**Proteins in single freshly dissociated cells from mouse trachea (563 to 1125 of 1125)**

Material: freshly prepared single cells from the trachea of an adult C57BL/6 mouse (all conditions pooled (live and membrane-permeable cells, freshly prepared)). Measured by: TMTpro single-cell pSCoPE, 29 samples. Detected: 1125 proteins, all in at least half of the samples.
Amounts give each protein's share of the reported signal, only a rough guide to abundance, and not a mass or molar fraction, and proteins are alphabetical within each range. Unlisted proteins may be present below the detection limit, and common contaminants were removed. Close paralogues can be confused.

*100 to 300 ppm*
symbol	name
A2ml1	Alpha-2-macroglobulin-like protein 1
Acadsb	Short/branched chain specific acyl-CoA dehydrogenase, mitochondrial
Acbd3	Golgi resident protein GCP60
Acss1	Acetyl-coenzyme A synthetase 2-like, mitochondrial
Actr3	Actin-related protein 3
Acyp1	Acylphosphatase-1
Add3	Gamma-adducin
Adk	Adenosine kinase
Akap12	A-kinase anchor protein 12
Alcam	CD166 antigen
Aldh1a7	Aldehyde dehydrogenase, cytosolic 1
Aldh7a1	Alpha-aminoadipic semialdehyde dehydrogenase
Apoo	MICOS complex subunit Mic26
Apool	MICOS complex subunit Mic27
Asl	Argininosuccinate lyase
Asph	Aspartyl/asparaginyl beta-hydroxylase
C1qbp	Complement component 1 Q subcomponent-binding protein, mitochondrial
Cab39	Calcium-binding protein 39
Capn2	Calpain-2 catalytic subunit
Capza1	F-actin-capping protein subunit alpha-1
Capza2	F-actin-capping protein subunit alpha-2
Capzb	F-actin-capping protein subunit beta
Cast	Calpastatin
Cct4	T-complex protein 1 subunit delta
Cct5	T-complex protein 1 subunit epsilon
Cct7	T-complex protein 1 subunit eta
Cd36	Platelet glycoprotein 4
Chad	Chondroadherin
Clpp	ATP-dependent Clp protease proteolytic subunit, mitochondrial
Cma1	Chymase
Cmpk1	UMP-CMP kinase
Copb1	Coatomer subunit beta
Coro1a	Coronin-1A
Csrp1	Cysteine and glycine-rich protein 1
Cttn	Src substrate cortactin
Cyp2b19	Cytochrome P450 2B19
Cyp39a1	24-hydroxycholesterol 7-alpha-hydroxylase
Dbt	Lipoamide acyltransferase component of branched-chain alpha-keto acid dehydrogenase complex, mitochondrial
Dcps	m7GpppX diphosphatase
Dctn1	Dynactin subunit 1
Ddt	D-dopachrome decarboxylase
Ddx6	Probable ATP-dependent RNA helicase DDX6
Dhx15	ATP-dependent RNA helicase DHX15
Dkc1	H/ACA ribonucleoprotein complex subunit DKC1
Dync1i2	Cytoplasmic dynein 1 intermediate chain 2
Dynlrb1	Dynein light chain roadblock-type 1
Ehd1	EH domain-containing protein 1
Eif2s2	Eukaryotic translation initiation factor 2 subunit 2
Eif3a	Eukaryotic translation initiation factor 3 subunit A
Eif3c	Eukaryotic translation initiation factor 3 subunit C
Eif3i	Eukaryotic translation initiation factor 3 subunit I
Eif4h	Eukaryotic translation initiation factor 4H
Emd	Emerin
Endod1	Endonuclease domain-containing 1 protein
Eprs1	Bifunctional glutamate/proline--tRNA ligase
Esyt1	Extended synaptotagmin-1
Fam162a	Protein FAM162A
Farsb	Phenylalanine--tRNA ligase beta subunit
Fus	RNA-binding protein FUS
Gclc	Glutamate--cysteine ligase catalytic subunit
Gda	Guanine deaminase
Glo1	Lactoylglutathione lyase
Gmps	GMP synthase [glutamine-hydrolyzing]
Gnai2	Guanine nucleotide-binding protein G(i) subunit alpha-2
Gpd1l	Glycerol-3-phosphate dehydrogenase 1-like protein
Gstt3	Glutathione S-transferase theta-3
Hadh	Hydroxyacyl-coenzyme A dehydrogenase, mitochondrial
Hnrnpd	Heterogeneous nuclear ribonucleoprotein D0
Hp1bp3	Heterochromatin protein 1-binding protein 3
Hprt1	Hypoxanthine-guanine phosphoribosyltransferase
Iars2	Isoleucine--tRNA ligase, mitochondrial
Idh3a	Isocitrate dehydrogenase [NAD] subunit alpha, mitochondrial
Itgb4	Integrin beta-4
Kif5b	Kinesin-1 heavy chain
Lamp2	Lysosome-associated membrane glycoprotein 2
Letm1	Mitochondrial proton/calcium exchanger protein
Lipf	Gastric triacylglycerol lipase
Lman2	Vesicular integral-membrane protein VIP36
Lonp1	Lon protease homolog, mitochondrial
Luc7l2	Putative RNA-binding protein Luc7-like 2
Lypla1	Acyl-protein thioesterase 1
M6pr	Cation-dependent mannose-6-phosphate receptor
Macroh2a2	Core histone macro-H2A.2
Mapk3	Mitogen-activated protein kinase 3
Matr3	Matrin-3
Mpc2/Znf142	Mitochondrial pyruvate carrier 2
Mtatp8	ATP synthase F(0) complex subunit 8
Mtco2	Cytochrome c oxidase subunit 2
Mtdh	Protein LYRIC
Nans	N-acetylneuraminate-9-phosphate synthase
Ndufb10	NADH dehydrogenase [ubiquinone] 1 beta subcomplex subunit 10
Ndufs2	NADH dehydrogenase [ubiquinone] iron-sulfur protein 2, mitochondrial
Ndufs4	NADH dehydrogenase [ubiquinone] iron-sulfur protein 4, mitochondrial
Ndufv2	NADH dehydrogenase [ubiquinone] flavoprotein 2, mitochondrial
Omd	Osteomodulin
Otub1	Ubiquitin thioesterase OTUB1
Pafah1b3	Platelet-activating factor acetylhydrolase IB subunit alpha1
Pgls	6-phosphogluconolactonase
Phpt1	14 kDa phosphohistidine phosphatase
Pir	Pirin
Pmm2	Phosphomannomutase 2
Pnp	Purine nucleoside phosphorylase
Pon1	Serum paraoxonase/arylesterase 1
Ppp2r1a	Serine/threonine-protein phosphatase 2A 65 kDa regulatory subunit A alpha isoform
Psma1	Proteasome subunit alpha type-1
Psma3	Proteasome subunit alpha type-3
Psmb1	Proteasome subunit beta type-1
Psmb5	Proteasome subunit beta type-5
Psmc3	26S proteasome regulatory subunit 6A
Qdpr	Dihydropteridine reductase
Rab1b	Ras-related protein Rab-1B
Rab6a/Rab6b	Ras-related protein Rab-6A
Rac1/Rac2/Rac3	Ras-related C3 botulinum toxin substrate 1
Rbbp4	Histone-binding protein RBBP4
Rcn1	Reticulocalbin-1
Rcn2	Reticulocalbin-2
Rcn3	Reticulocalbin-3
Rnpep	Aminopeptidase B
Rpl10a	Large ribosomal subunit protein uL1
Rpl11	Large ribosomal subunit protein uL5
Rpl12	Large ribosomal subunit protein uL11
Rpl13	Large ribosomal subunit protein eL13
Rpl14	Large ribosomal subunit protein eL14
Rpl17	Large ribosomal subunit protein uL22
Rpl23a	Large ribosomal subunit protein uL23
Rpl27	Large ribosomal subunit protein eL27
Rpl27a	Large ribosomal subunit protein uL15
Rpl3	Large ribosomal subunit protein uL3
Rps16	Small ribosomal subunit protein uS9
Rsu1	Ras suppressor protein 1
Ruvbl1	RuvB-like 1
S100a13	Protein S100-A13
S100g	Protein S100-G
Sar1b/Sar1a	Small COPII coat GTPase SAR1B
Scp2	Sterol carrier protein 2
Serpina3k	Serine protease inhibitor A3K
Serpinb1a	Leukocyte elastase inhibitor A
Slc25a1	Tricarboxylate transport protein, mitochondrial
Slc25a11	Mitochondrial 2-oxoglutarate/malate carrier protein
Slc4a1	Band 3 anion transport protein
Smc1a	Structural maintenance of chromosomes protein 1A
Snrnp70	U1 small nuclear ribonucleoprotein 70 kDa
Sri	Sorcin
Srpx2	Sushi repeat-containing protein SRPX2
Ssr4	Translocon-associated protein subunit delta
Tagln	Transgelin
Tardbp	TAR DNA-binding protein 43
Tcp1	T-complex protein 1 subunit alpha
Tmem109	Voltage-gated monoatomic cation channel TMEM109
Tor1aip1	Torsin-1A-interacting protein 1
Tpd52	Tumor protein D52
Txndc5	Thioredoxin domain-containing protein 5
Uggt1	UDP-glucose:glycoprotein glucosyltransferase 1
Vps29	Vacuolar protein sorting-associated protein 29
Ybx1	Y-box-binding protein 1
Ywhag	14-3-3 protein gamma

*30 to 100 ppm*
symbol	protein
Acaa1a/Acaa1b	3-ketoacyl-CoA thiolase A, peroxisomal
Acad10	Acyl-CoA dehydrogenase family member 10
Acin1	Apoptotic chromatin condensation inducer in the nucleus
Acot7	Cytosolic acyl coenzyme A thioester hydrolase
Acot9/Acot10	Acyl-coenzyme A thioesterase 9, mitochondrial
Acp1	Low molecular weight phosphotyrosine protein phosphatase
Ahsa1	Activator of 90 kDa heat shock protein ATPase homolog 1
Aimp1	Aminoacyl tRNA synthase complex-interacting multifunctional protein 1
Akr1b7	Aldo-keto reductase family 1 member B7
Akr7a2	Aflatoxin B1 aldehyde reductase member 2
Aldh3a2	Aldehyde dehydrogenase family 3 member A2
Api5	Apoptosis inhibitor 5
Aqp1	Aquaporin-1
Arhgdib	Rho GDP-dissociation inhibitor 2
Arpc3	Actin-related protein 2/3 complex subunit 3
Atp2a3	Sarcoplasmic/endoplasmic reticulum calcium ATPase 3
Atp2b1	Plasma membrane calcium-transporting ATPase 1
Atp6v1b2	V-type proton ATPase subunit B, brain isoform
Atp6v1e1	V-type proton ATPase subunit E 1
Banf1	Barrier-to-autointegration factor
Bcap31	B-cell receptor-associated protein 31
Bgn	Biglycan
Blmh	Bleomycin hydrolase
Bpifb1	BPI fold-containing family B member 1
Brcc3dc	Lys-63-specific deubiquitinase BRCC36-like
Brk1	Protein BRICK1
Caprin1	Caprin-1
Cbx3	Chromobox protein homolog 3
Ccdc93	Coiled-coil domain-containing protein 93
Cct2	T-complex protein 1 subunit beta
Cd47	Leukocyte surface antigen CD47
Ces2c/Ces2e	Acylcarnitine hydrolase
Chchd3	MICOS complex subunit Mic19
Chp1	Calcineurin B homologous protein 1
Clic6	Chloride intracellular channel protein 6
Cndp2	Cytosolic non-specific dipeptidase
Cope	Coatomer subunit epsilon
Copg1	Coatomer subunit gamma-1
Copz1	Coatomer subunit zeta-1
Cpt2	Carnitine O-palmitoyltransferase 2, mitochondrial
Cse1l	Exportin-2
Ctsh	Pro-cathepsin H
Dctn2	Dynactin subunit 2
Ddx1	ATP-dependent RNA helicase DDX1
Ddx3y/Ddx3x/D1Pas1	ATP-dependent RNA helicase DDX3Y
Des	Desmin
Dnaja2	DnaJ homolog subfamily A member 2
Dnajb11	DnaJ homolog subfamily B member 11
Dnpep	Aspartyl aminopeptidase
Dpep1	Dipeptidase 1
Dpp3	Dipeptidyl peptidase 3
Dpp7	Dipeptidyl peptidase 2
Dpysl3	Dihydropyrimidinase-related protein 3
Ech1	Delta(3,5)-Delta(2,4)-dienoyl-CoA isomerase, mitochondrial
Eci2	Enoyl-CoA delta isomerase 2
Eftud2	116 kDa U5 small nuclear ribonucleoprotein component
Ehd4	EH domain-containing protein 4
Eif4a2	Eukaryotic initiation factor 4A-II
Elavl1	ELAV-like protein 1
Emb	Embigin
Entpd2	Ectonucleoside triphosphate diphosphohydrolase 2
Erlin2/Erlin1	Erlin-2
Etf1	Eukaryotic peptide chain release factor subunit 1
Evpl	Envoplakin
F3	Tissue factor
Fabp4	Fatty acid-binding protein, adipocyte
Fam98b	Protein FAM98B
Fkbp4	Peptidyl-prolyl cis-trans isomerase FKBP4
Gaa	Lysosomal alpha-glucosidase
Gdi1	Rab GDP dissociation inhibitor alpha
Glb1	Beta-galactosidase
Gna11	Guanine nucleotide-binding protein subunit alpha-11
Gnb1/Gnb2/Gnb4	Guanine nucleotide-binding protein G(I)/G(S)/G(T) subunit beta-1
Gne	Bifunctional UDP-N-acetylglucosamine 2-epimerase/N-acetylmannosamine kinase
Gprc5a	Retinoic acid-induced protein 3
Grpel1	GrpE protein homolog 1, mitochondrial
Gstk1	Glutathione S-transferase kappa 1
H2-Q8/H2-Q7/H2-D1/…	H-2 class I histocompatibility antigen, Q8 alpha chain
Hapln1	Hyaluronan and proteoglycan link protein 1
Hdlbp	Vigilin
Hibadh	3-hydroxyisobutyrate dehydrogenase, mitochondrial
Hibch	3-hydroxyisobutyryl-CoA hydrolase, mitochondrial
Hnrnph2	Heterogeneous nuclear ribonucleoprotein H2
Hpcal1/Hpca	Hippocalcin-like protein 1
Hsd17b12	Very-long-chain 3-oxoacyl-CoA reductase
Hsph1	Heat shock protein 105 kDa
Htra4/Htra2	Serine protease HTRA4
Idh3g	Isocitrate dehydrogenase [NAD] subunit gamma 1, mitochondrial
Impa1	Inositol monophosphatase 1
Iqgap2	Ras GTPase-activating-like protein IQGAP2
Khdrbs1	KH domain-containing, RNA-binding, signal transduction-associated protein 1
Lgals1	Galectin-1
Lin7c	Protein lin-7 homolog C
Lman1	Protein ERGIC-53
Lpp	Lipoma-preferred partner homolog
Lrpprc	Leucine-rich PPR motif-containing protein, mitochondrial
Lsm8	U6 snRNA-associated Sm-like protein LSm8
Lxn	Latexin
Manf	Mesencephalic astrocyte-derived neurotrophic factor
Maoa	Amine oxidase [flavin-containing] A
Maob	Amine oxidase [flavin-containing] B
Marcks	Myristoylated alanine-rich C-kinase substrate
Mat2a	S-adenosylmethionine synthase isoform type-2
Matn1	Matrilin-1
Matn3	Matrilin-3
Me1	NADP-dependent malic enzyme
Micos13	MICOS complex subunit MIC13
Mob1a/Mob1b	MOB kinase activator 1A
Mogs	Mannosyl-oligosaccharide glucosidase
Mrpl12	Large ribosomal subunit protein bL12m
Mtarc2	Mitochondrial amidoxime reducing component 2
Mthfd1	C-1-tetrahydrofolate synthase, cytoplasmic
Myh10	Myosin-10
Nars1	Asparagine--tRNA ligase, cytoplasmic
Ndufa12	NADH dehydrogenase [ubiquinone] 1 alpha subcomplex subunit 12
Ndufa2	NADH dehydrogenase [ubiquinone] 1 alpha subcomplex subunit 2
Ndufb6	NADH dehydrogenase [ubiquinone] 1 beta subcomplex subunit 6
Ndufb7	NADH dehydrogenase [ubiquinone] 1 beta subcomplex subunit 7
Ndufb9	NADH dehydrogenase [ubiquinone] 1 beta subcomplex subunit 9
Ndufs7	NADH dehydrogenase [ubiquinone] iron-sulfur protein 7, mitochondrial
Ndufv1	NADH dehydrogenase [ubiquinone] flavoprotein 1, mitochondrial
Nedd4	E3 ubiquitin-protein ligase NEDD4
Nfu1	NFU1 iron-sulfur cluster scaffold homolog, mitochondrial
Nherf1	Na(+)/H(+) exchange regulatory cofactor NHE-RF1
Nid2	Nidogen-2
Nipsnap2	Protein NipSnap homolog 2
Nit2	Omega-amidase NIT2
Nme1	Nucleoside diphosphate kinase A
Nsfl1c	NSFL1 cofactor p47
Nudc	Nuclear migration protein nudC
Nup93	Nuclear pore complex protein Nup93
Obscn	Obscurin
Ociad1	OCIA domain-containing protein 1
Oxct1	Succinyl-CoA:3-ketoacid coenzyme A transferase 1, mitochondrial
Paics	Bifunctional phosphoribosylaminoimidazole carboxylase/phosphoribosylaminoimidazole succinocarboxamide synthetase
Palm	Paralemmin-1
Parva	Alpha-parvin
Pcmt1	Protein-L-isoaspartate(D-aspartate) O-methyltransferase
Pdcd6	Programmed cell death protein 6
Pgm2	Phosphopentomutase
Pgrmc2	Membrane-associated progesterone receptor component 2
Pitpna	Phosphatidylinositol transfer protein alpha isoform
Ppa2	Inorganic pyrophosphatase 2, mitochondrial
Prxl2a	Peroxiredoxin-like 2A
Psip1	PC4 and SFRS1-interacting protein
Psma5	Proteasome subunit alpha type-5
Psmb6	Proteasome subunit beta type-6
Psmb8	Proteasome subunit beta type-8
Psmc1	26S proteasome regulatory subunit 4
Psmc5	26S proteasome regulatory subunit 8
Psmc6	26S proteasome regulatory subunit 10B
Psmd11	26S proteasome non-ATPase regulatory subunit 11
Psmd2	26S proteasome non-ATPase regulatory subunit 2
Psmd4	26S proteasome non-ATPase regulatory subunit 4
Psmd6	26S proteasome non-ATPase regulatory subunit 6
Ptges3	Prostaglandin E synthase 3
Ptgis	Prostacyclin synthase
Rab18	Ras-related protein Rab-18
Rab2a/Rab2b	Ras-related protein Rab-2A
Rab5a	Ras-related protein Rab-5A
Raly	RNA-binding protein Raly
Ranbp1	Ran-specific GTPase-activating protein
Rbm39	RNA-binding protein 39
Rpl10/Rpl10l	Large ribosomal subunit protein uL16
Rpl19	Large ribosomal subunit protein eL19
Rpl22	Large ribosomal subunit protein eL22
Rpl38	Large ribosomal subunit protein eL38
Rps10	Small ribosomal subunit protein eS10
Rps25	Small ribosomal subunit protein eS25
Ruvbl2	RuvB-like 2
Sbp	Prostatic spermine-binding protein
Sec31a	Protein transport protein Sec31A
Septin9	Septin-9
Sf3b5	Splicing factor 3B subunit 5
Sh3bgrl	Adapter Sh3bgrl
Slc16a11	Monocarboxylate transporter 11
Snrnp200	U5 small nuclear ribonucleoprotein 200 kDa helicase
Snrpa/Snrpb2	U1 small nuclear ribonucleoprotein A
Snrpd2	Small nuclear ribonucleoprotein Sm D2
Snx5	Sorting nexin-5
Sparc	SPARC
Ssb	Lupus La protein homolog
Stim1	Stromal interaction molecule 1
Sun2	SUN domain-containing protein 2
Suox	Sulfite oxidase, mitochondrial
Supt16h	FACT complex subunit SPT16
Tars1	Threonine--tRNA ligase 1, cytoplasmic
Timm13	Mitochondrial import inner membrane translocase subunit Tim13
Tmed10	Transmembrane emp24 domain-containing protein 10
Tnpo1	Transportin-1
Tpm1	Tropomyosin alpha-1 chain
Trap1	Heat shock protein 75 kDa, mitochondrial
Trim29	Tripartite motif-containing protein 29
Trp53i11	Tumor protein p53-inducible protein 11
Ttn	Titin
Txndc12	Thioredoxin domain-containing protein 12
Txnl1	Thioredoxin-like protein 1
U2af2	Splicing factor U2AF 65 kDa subunit
Uap1l1/Uap1	UDP-N-acetylhexosamine pyrophosphorylase-like protein 1
Ube2n	Ubiquitin-conjugating enzyme E2 N
Uso1	General vesicular transport factor p115
Vasp	Vasodilator-stimulated phosphoprotein
Vat1	Synaptic vesicle membrane protein VAT-1 homolog
Vps35	Vacuolar protein sorting-associated protein 35
Vps4b/Vps4a/Fignl1	Vacuolar protein sorting-associated protein 4B
Wars1	Tryptophan--tRNA ligase, cytoplasmic
Xpo1	Exportin-1
Yars1	Tyrosine--tRNA ligase, cytoplasmic

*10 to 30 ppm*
gene	protein
Aco1	Cytoplasmic aconitate hydratase
Adh5	Alcohol dehydrogenase class-3
Adss2	Adenylosuccinate synthetase isozyme 2
Akr1e2	1,5-anhydro-D-fructose reductase
Aldh3b1/Aldh3b2/Aldh3b3	Aldehyde dehydrogenase family 3 member B1
Aldoc	Fructose-bisphosphate aldolase C
Anp32b	Acidic leucine-rich nuclear phosphoprotein 32 family member B
Anp32e	Acidic leucine-rich nuclear phosphoprotein 32 family member E
Ap1s1	AP-1 complex subunit sigma-1A
Ap2a2	AP-2 complex subunit alpha-2
Appl2	DCC-interacting protein 13-beta
Asah1	Acid ceramidase
Atp6v0d1	V-type proton ATPase subunit d 1
Bdh1	D-beta-hydroxybutyrate dehydrogenase, mitochondrial
Casp6	Caspase-6
Cbr4	3-oxoacyl-[acyl-carrier-protein] reductase
Cd82	CD82 antigen
Cdc37	Hsp90 co-chaperone Cdc37
Cdc42	Cell division control protein 42 homolog
Cdv3	Protein CDV3
Chd4	Chromodomain-helicase-DNA-binding protein 4
Clint1	Clathrin interactor 1
Clybl	Citramalyl-CoA lyase, mitochondrial
Coq9	Ubiquinone biosynthesis protein COQ9, mitochondrial
Coro1b	Coronin-1B
Cpne3/Cpne1/Cpne2/…	Copine-3
Cpt1a	Carnitine O-palmitoyltransferase 1, liver isoform
Dad1	Dolichyl-diphosphooligosaccharide--protein glycosyltransferase subunit DAD1
Ddi2	Protein DDI1 homolog 2
Dhrs4	Dehydrogenase/reductase SDR family member 4
Dhrs7	Dehydrogenase/reductase SDR family member 7
Diaph1	Protein diaphanous homolog 1
Dock8/Dock6	Dedicator of cytokinesis protein 8
Dst	Dystonin
Eif1b/Eif1	Eukaryotic translation initiation factor 1b
Eif2s1	Eukaryotic translation initiation factor 2 subunit 1
Eif3b	Eukaryotic translation initiation factor 3 subunit B
Eif3e	Eukaryotic translation initiation factor 3 subunit E
Eif3f	Eukaryotic translation initiation factor 3 subunit F
Elob	Elongin-B
Epb41	Protein 4.1
Ewsr1	RNA-binding protein EWS
Faf2	FAS-associated factor 2
Fam3d/Fam3a	Protein FAM3D
Farsa	Phenylalanine--tRNA ligase alpha subunit
Fbl	rRNA 2'-O-methyltransferase fibrillarin
Fkbp3	Peptidyl-prolyl cis-trans isomerase FKBP3
Fubp1	Far upstream element-binding protein 1
G3bp1	Ras GTPase-activating protein-binding protein 1
Gclm	Glutamate--cysteine ligase regulatory subunit
Gfpt1	Glutamine--fructose-6-phosphate aminotransferase [isomerizing] 1
Glrx3	Glutaredoxin-3
Gmfb	Glia maturation factor beta
Hars1	Histidine--tRNA ligase, cytoplasmic
Hexa	Beta-hexosaminidase subunit alpha
Hexb	Beta-hexosaminidase subunit beta
Hnrnpul1	Heterogeneous nuclear ribonucleoprotein U-like protein 1
Hspg2	Basement membrane-specific heparan sulfate proteoglycan core protein
Huwe1	E3 ubiquitin-protein ligase HUWE1
Ilf2	Interleukin enhancer-binding factor 2
Itpr3	Inositol 1,4,5-trisphosphate-gated calcium channel ITPR3
Ktn1	Kinectin
Ldhb	L-lactate dehydrogenase B chain
Lrpap1	Alpha-2-macroglobulin receptor-associated protein
Lzic	Protein LZIC
Mapre1	Microtubule-associated protein RP/EB family member 1
Mia3	Transport and Golgi organization protein 1 homolog
Mmut	Methylmalonyl-CoA mutase, mitochondrial
Mybbp1a	Myb-binding protein 1A
Mydgf	Myeloid-derived growth factor
Mylk	Myosin light chain kinase, smooth muscle
Nap1l4	Nucleosome assembly protein 1-like 4
Napa	Alpha-soluble NSF attachment protein
Napg	Gamma-soluble NSF attachment protein
Nceh1	Neutral cholesterol ester hydrolase 1
Ndufa13	NADH dehydrogenase [ubiquinone] 1 alpha subcomplex subunit 13
Niban1	Protein Niban 1
Nop56	Nucleolar protein 56
Nsd1	Histone-lysine N-methyltransferase, H3 lysine-36 specific
Oxsr1	Serine/threonine-protein kinase OSR1
Pafah1b1	Platelet-activating factor acetylhydrolase IB subunit beta
Pcbp2	Poly(rC)-binding protein 2
Pcna	Proliferating cell nuclear antigen
Pdlim2	PDZ and LIM domain protein 2
Pdlim5	PDZ and LIM domain protein 5
Pdxdc1	Pyridoxal-dependent decarboxylase domain-containing protein 1
Pfdn2	Prefoldin subunit 2
Pfdn6	Prefoldin subunit 6
Plxnb2	Plexin-B2
Ppic	Peptidyl-prolyl cis-trans isomerase C
Prkar1a/Prkar1b	cAMP-dependent protein kinase type I-alpha regulatory subunit
Psma4	Proteasome subunit alpha type-4
Psmb2	Proteasome subunit beta type-2
Psmb4	Proteasome subunit beta type-4
Psmd1	26S proteasome non-ATPase regulatory subunit 1
Psmd12	26S proteasome non-ATPase regulatory subunit 12
Psmd13	26S proteasome non-ATPase regulatory subunit 13
Ptpa	Serine/threonine-protein phosphatase 2A activator
Rad23b	UV excision repair protein RAD23 homolog B
Ranbp2	E3 SUMO-protein ligase RanBP2
Rars1	Arginine--tRNA ligase, cytoplasmic
Rprd1b	Regulation of nuclear pre-mRNA domain-containing protein 1B
Rps24	Small ribosomal subunit protein eS24
Rps6ka3/Rps6ka1/Rps6ka2	Ribosomal protein S6 kinase alpha-3
Rtcb	RNA-splicing ligase RtcB homolog
S100a9	Protein S100-A9
Sae1	SUMO-activating enzyme subunit 1
Scin	Scinderin
Sec22b	Vesicle-trafficking protein SEC22b
Selenof	Selenoprotein F
Septin11/Septin6	Septin-11
Serbp1	SERPINE1 mRNA-binding protein 1
Serpinb2	Plasminogen activator inhibitor 2, macrophage
Sf3a1	Splicing factor 3A subunit 1
Sf3b2	Splicing factor 3B subunit 2
Sf3b6	Splicing factor 3B subunit 6
Sgcd	Delta-sarcoglycan
Shmt2	Serine hydroxymethyltransferase, mitochondrial
Slc12a2	Solute carrier family 12 member 2
Slc1a5	Neutral amino acid transporter B(0)
Slc1a7	Excitatory amino acid transporter 5
Smarca4	SWI/SNF-related matrix-associated actin-dependent regulator of chromatin subfamily A member 4
Smc3	Structural maintenance of chromosomes protein 3
Spcs2	Signal peptidase complex subunit 2
Src/Fyn/Yes1/…	Proto-oncogene tyrosine-protein kinase Src
Stard10	START domain-containing protein 10
Stk26/Stk25/Stk24	Serine/threonine-protein kinase 26
Stoml2	Stomatin-like protein 2, mitochondrial
Stt3b	Dolichyl-diphosphooligosaccharide--protein glycosyltransferase subunit STT3B
Sugt1	Protein SGT1 homolog
Tf	Serotransferrin
Tjp1	Tight junction protein 1
Tmed9	Transmembrane emp24 domain-containing protein 9
Tomm40	Mitochondrial import receptor subunit TOM40 homolog
Top1	DNA topoisomerase 1
Tpp1	Tripeptidyl-peptidase 1
Tpr	Nucleoprotein TPR
Traf3	TNF receptor-associated factor 3
Txnrd1	Thioredoxin reductase 1, cytoplasmic
Ube2d3/Ube2d2b/Ube2d2	Ubiquitin-conjugating enzyme E2 D3
Ubqln2	Ubiquilin-2
Ugdh	UDP-glucose 6-dehydrogenase
Vamp2/Vamp3	Vesicle-associated membrane protein 2
Vill	Villin-like protein
Vsnl1	Visinin-like protein 1
Xpnpep1	Xaa-Pro aminopeptidase 1
Zmpste24	CAAX prenyl protease 1 homolog

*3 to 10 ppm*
symbol	description
Abcc1	Multidrug resistance-associated protein 1
Acad8	Isobutyryl-CoA dehydrogenase, mitochondrial
Acot2/Acot1	Acyl-coenzyme A thioesterase 2, mitochondrial
Afg3l2	Mitochondrial inner membrane m-AAA protease component AFG3L2
Ak2	Adenylate kinase 2, mitochondrial
Aldh18a1	Delta-1-pyrroline-5-carboxylate synthase
Arf6	ADP-ribosylation factor 6
Armc10	Armadillo repeat-containing protein 10
Baiap2	BAR/IMD domain-containing adapter protein 2
Ccar2	Cell cycle and apoptosis regulator protein 2
Cldn3	Claudin-3
Col9a1	Collagen alpha-1(IX) chain
Cyfip2	Cytoplasmic FMR1-interacting protein 2
Cyrib	CYFIP-related Rac1 interactor B
Dab2	Disabled homolog 2
Ddx46	Probable ATP-dependent RNA helicase DDX46
Dnaja3	DnaJ homolog subfamily A member 3, mitochondrial
Dock7	Dedicator of cytokinesis protein 7
Edc4	Enhancer of mRNA-decapping protein 4
Eif4g1	Eukaryotic translation initiation factor 4 gamma 1
Esyt2	Extended synaptotagmin-2
Flot1	Flotillin-1
Galk1	Galactokinase
Gbp2	Guanylate-binding protein 2
Gns	N-acetylglucosamine-6-sulfatase
Hcfc1	Host cell factor 1
Ide	Insulin-degrading enzyme
Lbr	Delta(14)-sterol reductase LBR
Lsp1	Lymphocyte-specific protein 1
Mthfd1l	Monofunctional C1-tetrahydrofolate synthase, mitochondrial
Ndufa5	NADH dehydrogenase [ubiquinone] 1 alpha subcomplex subunit 5
Npepps	Puromycin-sensitive aminopeptidase
Ppfibp1/Ppfibp2	Liprin-beta-1
Psmd5	26S proteasome non-ATPase regulatory subunit 5
Psme2	Proteasome activator complex subunit 2
Ptgr2	Prostaglandin reductase 2
Pycr2	Pyrroline-5-carboxylate reductase 2
Q91V76	Ester hydrolase C11orf54 homolog
Rock2/Rock1	Rho-associated protein kinase 2
Septin2	Septin-2
Sf3a3	Splicing factor 3A subunit 3
Sord	Sorbitol dehydrogenase
Srprb	Signal recognition particle receptor subunit beta
Stat3	Signal transducer and activator of transcription 3
Tbca	Tubulin-specific chaperone A
Tpd52l2	Tumor protein D54
Trmt112	Multifunctional methyltransferase subunit TRM112-like protein
Uba2	SUMO-activating enzyme subunit 2

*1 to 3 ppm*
gene	protein
Ilk	Scaffold protein ILK
Mapk14	Mitogen-activated protein kinase 14
Ptpn6	Tyrosine-protein phosphatase non-receptor type 6

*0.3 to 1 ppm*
gene name	description
As3mt	Arsenite methyltransferase